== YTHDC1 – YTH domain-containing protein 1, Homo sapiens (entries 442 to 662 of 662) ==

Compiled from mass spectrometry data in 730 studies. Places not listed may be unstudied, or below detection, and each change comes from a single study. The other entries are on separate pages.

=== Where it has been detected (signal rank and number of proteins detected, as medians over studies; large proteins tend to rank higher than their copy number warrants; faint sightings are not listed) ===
  intestinal organoid monolayers (Homo sapiens with microbial community)	#4200 of 6300 (1 study)
  prostate cancer organoids	#4400 of 7100 (1 study)
  MEL202 R625G-DEG cells	#4700 of 7900 (1 study)
  RCC4 cells	#4200 of 6300 (1 study)
  kidney cortex	#4200 of 6200 (1 study)
  iPSC-derived midbrain progenitor cells	#4300 of 6700 (1 study)
  ovarian clear cell carcinoma cells	#4200 of 6100 (1 study)
  mesangial cells	#4600 of 6800 (1 study)
  cancer-associated fibroblasts	#4400 of 6400 (1 study)
  microglia	#4700 of 7200 (1 study)
  articular chondrocytes	#4700 of 7200 (1 study)
  hepatic stellate cells	#4500 of 6400 (1 study)
  jejunal enteroids	#4700 of 6700 (1 study)
  iPSC-derived macrophages	#5600 of 9100 (1 study)
  retinal pigment epithelium	#5000 of 7100 (1 study)

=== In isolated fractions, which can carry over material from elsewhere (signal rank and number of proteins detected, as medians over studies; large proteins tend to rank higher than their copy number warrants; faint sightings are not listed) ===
  Huh7 cells, nucleus	#280 of 4200 (1 study)
  KU812 cells, RNA-binding proteome	#280 of 1400 (1 study)
  U2OS cells, chromatin	#550 of 3600 (2 studies, 530 to 580)
  HEK293 cells, nucleoplasm	#550 of 3400 (1 study)
  HEK293F cells, nucleus	#700 of 5100 (1 study)
  HAP1 cells, nucleus	#510 of 2400 (1 study)
  SU-DHL-5 cells, chromatin	#620 of 3400 (1 study)
  H1299 cells, nuclear inclusions	#670 of 3300 (1 study)
  U2OS cells, nucleus	#690 of 3100 (1 study)
  foreskin fibroblasts, nucleus	#840 of 4500 (1 study)
  HEK293 cells, exported nanoparticle-condensate complexes	#660 of 2500 (1 study)
  HEK293 cells, Sarkosyl-soluble fraction	#770 of 3300 (1 study)
  HCT116 cells, nucleus	#710 of 2700 (1 study)
  HEK293 cells, chromatin	#1000 of 4500 (1 study)
  fibroblasts, nucleus (Homo sapiens with Murine respirovirus)	#1300 of 6600 (1 study)
  fibroblasts, nucleus	#1300 of 6600 (1 study)
  Huh7 cells, cytoplasm	#1300 of 5700 (1 study)
  HEK293T cells, microsomes	#1500 of 6400 (1 study)
  engineered vascular tissue, ECM-enriched extract (guanidine)	#2000 of 7800 (1 study)

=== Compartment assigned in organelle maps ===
  nucleus	NCI-H1975 cells, NCI-H2009 cells, NCI-H727 cells, Flp-In 293 cells, U2OS cells, HEK293 cells, SGBS adipocytes, SGBS preadipocytes

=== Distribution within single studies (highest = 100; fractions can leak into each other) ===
  HCC2157 cells 100, HCC1599 cells 68, SUM185PE cells 47, HCC1937 cells 44, down to MDA-MB-468 cells 37
  embryoid bodies 100, induced pluripotent stem cells 91, foreskin fibroblasts 53
  induced pluripotent stem cells 100, HT-29 cells 80, RKO cells 51
  Kasumi-10 cells 100, ALL-PO cells 90, COG-LL-355h cells 77, COG-LL-394h cells 73, down to A3 cells 6
  TT cells 100, SU.86.86 cells 88, KYSE-270 cells 78, COR-L24 cells 49
  embryonic stem cells 100, 2102Ep cells 64
  induced pluripotent stem cells 100, iPSC-derived endothelial cells 22, HUVEC 14
  HuH-1 cells 100, Huh7 cells 79, Hep3B cells 77, HuH-6 cells 59, down to SNU-387 cells 28
  AsPC-1 cells 100, MIA PaCa-2 cells 34, SW1990 cells 28, HPAC cells 21, down to Panc 10.05 cells 7
  HuH-1 cells 100, Huh7 cells 78, Hep3B cells 77, Huh-6 cells 59, down to SNU-387 cells 27
  fractions of neural stem cells: nucleus 100, whole 13, cytosol 13
  fractions of HEK293T cells: microsomes 100, whole 49, SEC61b-positive ER membrane vesicles 33

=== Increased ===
  riboflavin-deficient vs 1 µM riboflavin medium, 144 h [human A375 melanoma cells]: 1.5x (n=5)
  DZNep vs vehicle, mock-infected [primary normal human bronchial epithelial cells (NHBE) grown in culture]: 1.6x (n=6)
  cPDS vs untreated [human HEK293T cells]: 1.7x (n=5)
  day 10 vs day 0 of neuronal differentiation [H9 human embryonic stem cells differentiating into induced neurons by NGN2 induction]: 2.4x (n=2)
  iPSC 201B7 vs parental dermal fibroblasts [human induced pluripotent stem cells 201B7 vs human dermal fibroblasts HDF1388 in culture]: 2.1x (n=3)
  day 1 vs day 0 of doxycycline-induced NGN3 differentiation [human NGN3-inducible iPSC-derived neurons (NGN3m line) differentiated in culture]: 1.6x (n=3)
  day 7 of differentiation vs day 0 iPSCs [human Ff-I01 iPSCs differentiated into hepatocyte-like cells in 2D culture]: 2.1x (n=3)
  day 9 of differentiation vs day 0 iPSCs [human Ff-I01 iPSCs differentiated into hepatocyte-like cells in 2D culture]: 1.8x (n=3)
  day 11 of differentiation vs day 0 iPSCs [human Ff-I01 iPSCs differentiated into hepatocyte-like cells in 2D culture]: 1.6x (n=3)
  day 13 of differentiation vs day 0 iPSCs [human Ff-I01 iPSCs differentiated into hepatocyte-like cells in 2D culture]: 1.3x (n=3)
  large cell neuroendocrine carcinoma vs adenocarcinoma [early-stage non-small cell lung cancer tumours]: 1.4x (n=10)
  JPH203 vs untreated [human MIA PaCa-2 pancreatic cancer cells]: 1.3x (n=3)
  oxaliplatin vs untreated, both with scramble siRNA [human SW620 colorectal cancer cells]: 10x (n=3)
  oxaliplatin vs untreated, both with OGT knockdown [human SW620 colorectal cancer cells]: 5.7x (n=3)
  Pladienolide B (1.5 nM, 48 h) vs untreated [human SW620 colorectal adenocarcinoma cells]: 1.4x (n=3)
  H2O2 (20 min) vs untreated [chromatin fraction of human U2OS cells]: 1.6x (n=4)
  H2O2 (60 min) vs untreated [chromatin fraction of human U2OS cells]: 1.6x (n=4)

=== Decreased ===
  22Rv1 prostate cancer cells vs benign RWPE-1 cells, both in MEM [human 22Rv1 prostate cancer cells vs human RWPE-1 benign prostate epithelial cells]: 2.4x (n=3)
  EBV infection (4 days) vs uninfected [primary B cells isolated from human peripheral blood and cultured]: 1.3x (n=3)
  EBV infection (7 days) vs uninfected [primary B cells isolated from human peripheral blood and cultured]: 1.3x (n=3)
  EBV infection (14 days) vs uninfected [primary B cells isolated from human peripheral blood and cultured]: 1.3x (n=3)
  EBV infection (28 days) vs uninfected [primary B cells isolated from human peripheral blood and cultured]: 1.3x (n=3)
  hESC-macrophage engraftment vs no macrophages, day 3 [engineered cardiac microtissues from human embryonic stem cell-derived cardiomyocytes and fibroblasts]: 2.1x (n=7)
  cortical organoids (IDMA medium) vs undifferentiated iPSCs [10-week cortical organoids differentiated from human induced pluripotent stem cells vs human induced pluripotent stem cells (UCLiOO017-A-1 line)]: 2.8x (n=3)
  cortical organoids (BrainPhys medium) vs undifferentiated iPSCs [10-week cortical organoids differentiated from human induced pluripotent stem cells vs human induced pluripotent stem cells (UCLiOO017-A-1 line)]: 4x (n=3)
  Httex1 72Q vs Httex1 16Q [urea-soluble insoluble fraction of human HEK293 cells transfected with huntingtin exon 1 constructs]: 1.8x (n=3)
  cysteine-free medium vs complete medium (24 h) [human HEK293T cells]: 2.1x (n=4)
  MLN4924 vs DMSO in cysteine-free medium [human HEK293T cells]: 1.6x (n=4)
  14 days on 3D PDMS scaffolds vs day 0 [CD34-positive hematopoietic stem cells from mobilized peripheral blood of healthy donors, expanded in vitro]: 1.6x (n=4)
  day 12 of hepatogenic differentiation vs day 0 undifferentiated [human induced pluripotent stem cells undergoing hepatogenic differentiation]: 1.5x (n=4)
  day 12 of HC3X differentiation vs day 0 undifferentiated [human induced pluripotent stem cells undergoing hepatogenic differentiation]: 1.9x (n=4)
  day 20 of HC3X differentiation vs day 0 undifferentiated [human induced pluripotent stem cells undergoing hepatogenic differentiation]: 2.1x (n=4)
  testosterone, follistatin and myokine cocktail combined vs untreated [human embryonic stem cell-derived skeletal muscle myotubes (GENEA016 line) differentiated in culture]: 1.6x (n=3)
  day 1 vs day 0 of neuronal differentiation [H9 human embryonic stem cells differentiating into induced neurons by NGN2 induction]: 1.5x (n=2)
  day 2 vs day 0 of neuronal differentiation [H9 human embryonic stem cells differentiating into induced neurons by NGN2 induction]: 1.7x (n=2)
  day 4 vs day 0 of neuronal differentiation [H9 human embryonic stem cells differentiating into induced neurons by NGN2 induction]: 1.5x (n=2)
  day 6 vs day 0 of neuronal differentiation [H9 human embryonic stem cells differentiating into induced neurons by NGN2 induction]: 1.5x (n=2)
  day 12 vs day 0 of neuronal differentiation [H9 human embryonic stem cells differentiating into induced neurons by NGN2 induction]: 1.3x (n=2)
  iPSC-derived endothelial cells (day 21) vs undifferentiated iPSCs [human iPSC-derived endothelial cells vs human induced pluripotent stem cells]: 3.5x (n=3)
  day 21 of differentiation vs day 0 iPSCs [human Ff-I01 iPSCs differentiated into hepatocyte-like cells in 2D culture]: 1.3x (n=3)
  heat shock (0 h recovery) vs mock shock [NP-40-soluble proteins of human K562 cells]: 1.7x (n=3)
  heat shock (1 h recovery) vs mock shock [NP-40-soluble proteins of human K562 cells]: 1.7x (n=3)
  heat shock (2 h recovery) vs mock shock [NP-40-soluble proteins of human K562 cells]: 1.5x (n=3)
  day 34 vs day 22 of differentiation [kidney organoids differentiated from human induced pluripotent stem cells]: 1.5x (n=3)
  LNCaP prostate cancer cells vs benign RWPE-1 cells, both in MEM [human LNCaP prostate cancer cells vs human RWPE-1 benign prostate epithelial cells]: 3x (n=3)
  palbociclib (7 days) vs DMSO, in serum-containing medium [human MDA-MB-231 breast cancer cells]: 1.6x (n=2)
  palbociclib (7 days) vs DMSO, serum-free medium for the last 24 h [human MDA-MB-231 breast cancer cells]: 1.5x (n=3)
  PC3 prostate cancer cells vs benign RWPE-1 cells, both in MEM [human PC3 prostate cancer cells vs human RWPE-1 benign prostate epithelial cells]: 2.5x (n=3)
  6 h recovery vs no recovery after 1.75 mM formaldehyde, CSB knockout [DNA-cross-linked proteins purified (PxP) from human RPE1 cells]: 4.4x (n=3)
  retinoic acid (7 days) vs vehicle [human SH-SY5Y neuroblastoma cells]: quantified only in vehicle 7 d (n=3)
  etoposide-resistant WERI-ETOR vs parental WERI-RB1 [human WERI-RB1 retinoblastoma cells]: 1.6x (n=5)

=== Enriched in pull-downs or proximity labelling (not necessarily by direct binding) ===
  anti-SND1 pull-down vs IgG, uninfected cells [co-immunoprecipitations from human A549-ACE2 cells]: 2.6x (n=2)
  m6A-methylated ARE probe vs unmethylated probe [RNA probe (GGACU-UUAUU ARE motif) pull-downs from lysates of activated human T cells]: 4.9x (n=4, technical repeats)
  m6A-methylated RRACH probe vs unmethylated probe [RNA probe (GGACU RRACH motif) pull-downs from lysates of activated human T cells]: 9x (n=2, technical repeats)
  GFP-ELOF1 pull-down vs GFP alone, untreated [GFP pull-downs from chromatin-enriched fractions of human cells]: 5.1x (n=4)
  GFP-ELOF1 pull-down vs GFP alone, after UV [GFP pull-downs from chromatin-enriched fractions of human cells]: 6.4x (n=4)
  mutant GFP-ELOF1 pull-down vs GFP alone, untreated [GFP pull-downs from chromatin-enriched fractions of human cells]: 13x (n=4)
  mutant GFP-ELOF1 pull-down vs GFP alone, after UV [GFP pull-downs from chromatin-enriched fractions of human cells]: 21x (n=4)
  2'MOE phosphorothioate SSO pull-down vs beads alone [streptavidin bead pull-downs from lysates of differentiated human KM571 muscle cells]: quantified only in 2'MOE SSO (n=3)
  CBX2 pull-down vs parental control [nuclear extract pull-downs from human diffuse midline glioma cells]: 2.1x (n=3)
  SpCas9-Flag pull-down vs negative control pull-down [anti-FLAG pull-downs from human DU145 cells]: 8.4x (n=3)
  BirA*-ARGLU1 pull-down vs BirA* alone, both vehicle-treated [BioID streptavidin pull-downs of BirA*-ARGLU1 from human Flp-In T-REx 293 cells vs streptavidin pull-downs of BirA* control from human Flp-In T-REx 293 cells]: quantified only in ARGLU1 vehicle (n=2)
  PIH1D1 BioID vs EGFP BioID, starvation [streptavidin pull-downs of BioID-labelled proteins from human Flp-In T-REx 293 cells]: quantified only in PIH1D1 starved (n=3)
  UXT BioID vs EGFP BioID, starvation [streptavidin pull-downs of BioID-labelled proteins from human Flp-In T-REx 293 cells]: quantified only in UXT starved (n=3)
  RNA4.9 sense probe vs antisense probe [lncRNA RAP-MS pull-downs from human foreskin fibroblasts lytically infected with HCMV Toledo]: quantified only in RNA4.9 sense (n=2)
  anti-ASPSCR1 IP vs control IgG IP [nuclear extracts of human FU-UR-1 renal cell carcinoma cells]: 3.4x (n=2)
  GFP-FIP200 pull-down vs GFP alone, complete medium [GFP-Trap pull-downs from doxycycline-induced human Flp-In T-REx 293 cells]: 47x (n=3)
  GFP-FIP200 pull-down vs GFP alone, EBSS starvation for 2 h [GFP-Trap pull-downs from doxycycline-induced human Flp-In T-REx 293 cells]: 6.9x (n=3)
  anti-CCT3 IP vs mock IgG IP, nuclear fraction [pull-downs from the nuclear fraction of DSP-crosslinked human HEK293-F cells]: quantified only in nucleus CCT3 (n=4)
  BmTyr with Cu labeling vs untransfected [human HEK293T cells, nucleus proximity-labeling samples]: 4.4x (n=3)
  organic solvent extraction followed by Ti4+-IMAC capture vs total cell lysate [human 293T cells]: quantified only in Ti4+-IMAC capture (n=3)
  organic solvent extraction of cross-linked nucleic acid-protein complexes vs total cell lysate [human 293T cells]: quantified only in Organic solvent (n=3)
  ZBTB7A-GFP pull-down vs GFP alone [anti-GFP chromatin pull-downs from human HEK293T cells with doxycycline-induced GFP-tagged protein]: quantified only in ZBTB7A-GFP (n=2)
  GFP-PP1-NIPP1 pull-down vs GFP alone [anti-GFP pull-downs from human HEK293T cells]: quantified only in GFP-PP1-NIPP1 (n=3)
  VPS72 antibody IP vs GFP antibody IP [native mononucleosome chromatin immunoprecipitates from human HEK293T cells]: 6.5x (n=2)
  Flag-YTHDC1 pull-down vs empty vector pull-down [anti-FLAG pull-downs from human HEK293T cells]: 190x (n=3)
  anti-HTT antibody pull-down vs anti-GFP antibody pull-down [anti-immunoprecipitates from human iPSC-derived striatal neurons]: 2.1x (n=12)
  probe XO44 (2 µM, 1 h) vs DMSO [probe-labelled proteins enriched by NeutrAvidin pull-down from human Jurkat cells]: 2.1x (n=3)
  probe 5a (2 µM, 1 h) vs DMSO [probe-labelled proteins enriched by NeutrAvidin pull-down from human Jurkat cells]: 2.2x (n=3)
  probe 5b (2 µM, 1 h) vs DMSO [probe-labelled proteins enriched by NeutrAvidin pull-down from human Jurkat cells]: 2.4x (n=3)
  anti-ER pull-down vs rabbit IgG, both Nutlin-treated [RIME pull-downs from human MCF7 cells]: 2.8x (n=4)
  SRSF7-GFP pull-down vs GFP alone, both with DMSO-free untreated cells [anti-GFP pull-downs from human MDA-MB-231 cells expressing SRSF7-GFP vs anti-GFP pull-downs from human MDA-MB-231 cells expressing GFP]: 8.2x (n=4)
  endocytosed biotinylated capture vs control capture, hypoxia [streptavidin pull-downs from patient-derived glioblastoma culture U3047MG]: quantified only in Endocytosed hypoxia (n=3)
  anti-SFPQ pull-down vs IgG pull-down, latent cells [pull-downs from human TREx-BCBL1-RTA B cell lymphoma cells latently infected with KSHV]: 8.1x (n=2)
  GFP-FAM111A wild type with doxycycline vs no doxycycline [GFP-Trap pull-downs from human U2OS cells with doxycycline-inducible GFP-FAM111 constructs]: 3.1x (n=3)
  HA-RPB3 pull-down vs untagged control pull-down [anti-HA pull-downs of the chromatin fraction from human U2OS SPT6-AID cells]: 9.9x (n=3)
  surface-biotinylated capture vs control capture, normoxia [streptavidin pull-downs from human U87MG glioma cells]: 3.7x (n=3)

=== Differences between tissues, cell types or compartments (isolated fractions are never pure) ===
  embryonal carcinoma cells vs foreskin fibroblasts [Homo sapiens]: quantified only in EC cells (n=3)
  nucleus vs cytosol, resting cells [Homo sapiens CD4+ T cells]: 3.2x higher (n=3)
  membrane/organelle fraction vs cytosol, resting cells [Homo sapiens CD4+ T cells]: 3.6x higher (n=3)
  nucleus vs cytoplasm in mock-infected cells [Homo sapiens cultured cells]: 120x higher (n=4)
  embryonic stem cells vs foreskin fibroblasts [Homo sapiens]: quantified only in hESCs (n=3)
  fibroblasts vs iPSCs [Homo sapiens]: 1.7x lower (n=3)
  foreskin fibroblasts vs H9 embryonic stem cells [Homo sapiens]: 1.4x lower (n=3)
  foreskin fibroblasts vs HS980 embryonic stem cells [Homo sapiens]: 1.4x lower (n=3)
  nuclear fraction vs cytoplasmic fraction [Homo sapiens HEK293F cells]: quantified only in nucleus input (n=4)
  microsomes vs cell lysate [human HEK293T cells expressing cleavable epitope-tagged REEP5]: 1.6x higher (n=3)
  microsomes vs cell lysate [human HEK293T cells expressing cleavable epitope-tagged SEC61b]: 1.9x higher (n=3)
  HUVECs vs iPSCs [Homo sapiens]: 5.6x lower (n=3)
  neurites vs somata, wild-type ZNF804A [Homo sapiens iPSC-derived cortical neurons]: 7x lower (n=5)
  nucleus vs whole cell input [human neural stem cells]: 7.3x higher (n=4)
  nucleus vs cytosol [human neural stem cells]: 7.8x higher (n=4)
  hSYN1::dTomato+ neurons vs SOX2::EGFP+ progenitors at day 40 [Homo sapiens]: 1.3x higher (n=3)
  ductal organoids vs exocrine tissue [Homo sapiens]: 2.7x lower (n=2)
  RKO cells vs iPSCs [Homo sapiens]: 1.9x lower (n=3)

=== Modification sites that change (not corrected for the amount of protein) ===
  K132 acetylation (Q96MU7): HDAC3 knockout with catalytically inactive HDAC3 vs wild type [human HAP1 cells]: 1.5x higher (n=3)
  K132 acetylation (Q96MU7): KANSL2 knockout vs wild type [human JJN3 multiple myeloma cells]: 1.4x higher (n=4)
  K408 acetylation (Q96MU7): HDAC3 knockout with catalytically inactive HDAC3 vs wild type [human HAP1 cells]: 1.5x higher (n=3)
  K72 acetylation (Q96MU7): HDAC3 knockout with catalytically inactive HDAC3 vs wild type [human HAP1 cells]: 1.4x higher (n=3)
  K88 acetylation (Q96MU7): KANSL2 knockout vs wild type [human JJN3 multiple myeloma cells]: 1.4x higher (n=4)
  S118 phosphorylation (Q96MU7): 10% serum (10 min) vs untreated [human cardiac myocytes (HCM) in culture]: 3.6x higher (n=4)
  S118 phosphorylation (Q96MU7): 10% serum (10 min) vs untreated [human DLD-1 cells]: 3x higher (n=4)
  S118 phosphorylation (Q96MU7): SCF (8 min) vs untreated [human skin-derived mast cells cultured from skin]: quantified only in SCF 8 min (n=3)
  S119 phosphorylation (Q96MU7): USP7 inhibitor (2 h) vs untreated [human retinal pigment epithelial cells]: 1.8x lower (n=3)
  S119 phosphorylation (Q96MU7): USP7 inhibitor (4 h) vs untreated [human retinal pigment epithelial cells]: 2x lower (n=2)
  S119 phosphorylation (Q96MU7): okadaic acid vs untreated [human retinal pigment epithelial cells]: 1.5x lower (n=3)
  S120 phosphorylation (Q96MU7): 10% serum (10 min) vs untreated [human HaCaT cells]: 3x lower (n=4)
  S120 phosphorylation (Q96MU7): vvDD-IL2 vaccinia virus infection vs mock [human PANC-1 pancreatic carcinoma cells]: 1.5x higher (n=4)
  S120 phosphorylation (Q96MU7): USP7 inhibitor (2 h) vs untreated [human retinal pigment epithelial cells]: 1.7x lower (n=3)
  S120 phosphorylation (Q96MU7): USP7 inhibitor (4 h) vs untreated [human retinal pigment epithelial cells]: 2x lower (n=2)
  S120 phosphorylation (Q96MU7): okadaic acid vs untreated [human retinal pigment epithelial cells]: 1.3x lower (n=3)
  S122 phosphorylation (Q96MU7): cisplatin for 24 h vs untreated, V5 control cells [human OVCAR5 ovarian cancer cells]: 4.9x higher (n=4)
  S122 phosphorylation (Q96MU7): okadaic acid vs untreated [human retinal pigment epithelial cells]: 1.8x higher (n=3)
  S146 phosphorylation (Q96MU7): MRTX1257 (24 h) vs DMSO [human NCI-H358 lung cancer cells]: 1.6x higher (n=4)
  S146 phosphorylation (Q96MU7): MRTX1257 (72 h) vs DMSO [human NCI-H358 lung cancer cells]: 1.6x higher (n=4)
  S146 phosphorylation (Q96MU7): MRTX1257 (24 h) vs DMSO [human MIA PaCa-2 pancreatic cancer cells]: 2.1x higher (n=4)
  S146 phosphorylation (Q96MU7): okadaic acid vs untreated [human retinal pigment epithelial cells]: 1.5x lower (n=3)
  S146 and/or T148 phosphorylation (Q96MU7): SCF (8 min) vs untreated [human skin-derived mast cells cultured from skin]: 2.7x lower (n=3)
  S152 phosphorylation (Q96MU7): LB-100 (4 µM, 12 h) vs untreated [human SW-480 colorectal adenocarcinoma cells]: 8.2x higher (n=4)
  S164 phosphorylation (Q96MU7): vvDD-IL2 vaccinia virus infection vs mock [human PANC-1 pancreatic carcinoma cells]: 1.5x higher (n=4)
  S294 phosphorylation (Q96MU7): 1 day vs 0 min of differentiation [human pluripotent stem cells differentiating into cerebral organoids]: 1.3x lower (n=4)
  S294 phosphorylation (Q96MU7): 4 days vs 0 min of differentiation [human pluripotent stem cells differentiating into cerebral organoids]: 1.7x lower (n=4)
  S308 phosphorylation (Q96MU7): hypoxia and glucose deprivation vs normoxia and glucose-replete [human 5637 bladder cancer cells]: 1.8x higher (n=3)
  S308 phosphorylation (Q96MU7): Salmonella infection for 2 h vs 30 min [human HCT116 cells]: 1.6x higher (n=3)
  S308 phosphorylation (Q96MU7): MRTX1257 (24 h) vs DMSO [human MIA PaCa-2 pancreatic cancer cells]: 1.7x higher (n=4)
  S308 phosphorylation (Q96MU7): cisplatin for 24 h vs untreated, V5 control cells [human OVCAR5 ovarian cancer cells]: 1.5x lower (n=4)
  S308 phosphorylation (Q96MU7): cisplatin for 24 h vs untreated, V5-CT45 cells [human OVCAR5 ovarian cancer cells]: 1.9x lower (n=4)
  S308 phosphorylation (Q96MU7): USP7 inhibitor (2 h) vs untreated [human retinal pigment epithelial cells]: 1.4x lower (n=3)
  S308 phosphorylation (Q96MU7): USP7 inhibitor (4 h) vs untreated [human retinal pigment epithelial cells]: 1.4x lower (n=2)
  S308 phosphorylation (Q96MU7): okadaic acid vs untreated [human retinal pigment epithelial cells]: 1.5x lower (n=3)
  S308 phosphorylation (Q96MU7): kinase-dead DYRK1A(K188R)-SFB vs wild-type DYRK1A-SFB overexpression [human RPE-1 retinal pigment epithelial cells]: 1.4x lower (n=4)
  S308 phosphorylation (Q96MU7): 2 µM rosiglitazone vs solvent control [differentiated human SGBS adipocytes at day 12]: 11x higher (n=4)
  S308 phosphorylation (Q96MU7): differentiated adipocytes (solvent) vs preadipocytes [differentiated human SGBS adipocytes at day 12 vs human SGBS preadipocytes]: 34x lower (n=4)
  S308 phosphorylation (Q96MU7): SCF (8 min) vs untreated [human skin-derived mast cells cultured from skin]: 1.8x higher (n=3)
  S308 phosphorylation (Q96MU7): SCF (30 min) vs untreated [human skin-derived mast cells cultured from skin]: 1.8x higher (n=3)
  S308 phosphorylation (Q96MU7): SCF (8 min) vs untreated [human skin-derived mast cells cultured from foreskin tissue]: 1.8x higher (n=3)
  S308 phosphorylation (Q96MU7): SCF (30 min) vs untreated [human skin-derived mast cells cultured from foreskin tissue]: 1.8x higher (n=3)
  S308 phosphorylation (Q96MU7): MRTX1257 (24 h) vs DMSO [human SW837 colorectal cancer cells]: 1.9x higher (n=4)
  S308 phosphorylation (Q96MU7): MRTX1257 (72 h) vs DMSO [human SW837 colorectal cancer cells]: 2.6x higher (n=4)
  S315 phosphorylation (Q96MU7): copanlisib plus subasumstat (24 h) vs vehicle control (24 h) [human pancreatic ductal adenocarcinoma cells]: 1.5x higher (n=3)
  S318 phosphorylation (Q96MU7): DYRK1A(WT)-SFB overexpression vs parental [human RPE-1 retinal pigment epithelial cells]: 1.5x higher (n=4)
  S318 phosphorylation (Q96MU7): kinase-dead DYRK1A(K188R)-SFB vs wild-type DYRK1A-SFB overexpression [human RPE-1 retinal pigment epithelial cells]: 1.6x lower (n=4)
  S320 phosphorylation (Q96MU7): MRTX1257 (72 h) vs DMSO [human SW837 colorectal cancer cells]: 4.4x higher (n=4)
  S417 phosphorylation (Q96MU7): 2 µM rosiglitazone vs solvent control [differentiated human SGBS adipocytes at day 12]: 2.2x higher (n=4)
  S417 phosphorylation (Q96MU7): differentiated adipocytes (solvent) vs preadipocytes [differentiated human SGBS adipocytes at day 12 vs human SGBS preadipocytes]: 5x lower (n=4)
  S419 phosphorylation (Q96MU7): 2 µM rosiglitazone vs solvent control [differentiated human SGBS adipocytes at day 12]: 6.6x higher (n=4)
  S419 phosphorylation (Q96MU7): differentiated adipocytes (solvent) vs preadipocytes [differentiated human SGBS adipocytes at day 12 vs human SGBS preadipocytes]: 51x lower (n=4)
  S424 phosphorylation (Q96MU7): prostaglandin E2 vs untreated [human primary CD8+ T cells]: 2.3x lower (n=5)
  S424 phosphorylation (Q96MU7): z-VAD-FMK added to carfilzomib vs carfilzomib alone [human MM.1S multiple myeloma cells]: 1.6x lower (n=3)
  S424 phosphorylation (Q96MU7): cisplatin for 24 h vs untreated, V5-CT45 cells [human OVCAR5 ovarian cancer cells]: 3x lower (n=4)
  S49 phosphorylation (Q96MU7): vvDD-IL2 vaccinia virus infection vs mock [human PANC-1 pancreatic carcinoma cells]: 2.1x lower (n=4)
  S515 phosphorylation (Q96MU7): 4 days vs 0 min of differentiation [human pluripotent stem cells differentiating into cerebral organoids]: 1.3x higher (n=4)
  S515 phosphorylation (Q96MU7): 8 days vs 0 min of differentiation [human pluripotent stem cells differentiating into cerebral organoids]: 1.4x higher (n=4)
  S54 phosphorylation (Q96MU7): vvDD-IL2 vaccinia virus infection vs mock [human PANC-1 pancreatic carcinoma cells]: 4.7x higher (n=4)
  S545 phosphorylation (Q96MU7): vvDD-IL2 vaccinia virus infection vs mock [human PANC-1 pancreatic carcinoma cells]: 1.3x lower (n=4)
  S672 phosphorylation (Q96MU7): 30 min anti-IgM stimulation vs unstimulated, both with DMSO solvent [human BL-2 Burkitt lymphoma cells]: 1.6x lower (n=2)
  S676 phosphorylation (Q96MU7): vvDD-IL2 vaccinia virus infection vs mock [human PANC-1 pancreatic carcinoma cells]: 1.5x higher (n=4)
  T148 phosphorylation (Q96MU7): MRTX1257 (24 h) vs DMSO [human NCI-H358 lung cancer cells]: 1.8x higher (n=4)
  T148 phosphorylation (Q96MU7): MRTX1257 (24 h) vs DMSO [human MIA PaCa-2 pancreatic cancer cells]: 2.4x higher (n=4)
  T148 phosphorylation (Q96MU7): okadaic acid vs untreated [human retinal pigment epithelial cells]: 1.3x lower (n=3)
  T148 phosphorylation (Q96MU7): MRTX1257 (24 h) vs DMSO [human SW837 colorectal cancer cells]: 2.3x higher (n=4)
  T148 phosphorylation (Q96MU7): MRTX1257 (72 h) vs DMSO [human SW837 colorectal cancer cells]: 2.7x higher (n=4)
  T291 phosphorylation (Q96MU7): brigatinib (2.5 µM, 24 h) vs untreated [human OVCAR-8 ovarian cancer cells]: 1.8x higher (n=3)
  T55 phosphorylation (Q96MU7): okadaic acid vs untreated [human retinal pigment epithelial cells]: 7.9x higher (n=3)